Staphylococcus aureus SAOUHSC_00067 (L-lactate permease)

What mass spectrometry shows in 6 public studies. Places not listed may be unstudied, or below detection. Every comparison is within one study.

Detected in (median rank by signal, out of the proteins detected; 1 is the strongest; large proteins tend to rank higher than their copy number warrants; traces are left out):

* cultured cells: #630 of 1600 (5 studies, 370 to 1100)

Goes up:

* monensin-resistant mutant 2 vs susceptible parent strain [Staphylococcus aureus USA300 JE2 strains grown in Mueller-Hinton broth]: 1.4× (n=2)
* monensin-resistant mutant 4 vs susceptible parent strain [Staphylococcus aureus USA300 JE2 strains grown in Mueller-Hinton broth]: 1.4× (n=2)

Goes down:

* 3.13 µM I16 vs DMSO, stationary phase [Staphylococcus aureus NCTC 8325 cultures in stationary growth phase]: 2.3× (n=3)